Glycine max LOC100527501 – Ribosomal protein L19

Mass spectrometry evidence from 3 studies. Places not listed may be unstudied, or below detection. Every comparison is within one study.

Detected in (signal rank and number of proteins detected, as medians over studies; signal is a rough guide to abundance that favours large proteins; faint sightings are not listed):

* radicle [no. 1500 of 3100 (1 study)]
* alternative protein food [no. 2900 of 4300 (1 study)]
* root [no. 3500 of 5500 (1 study)]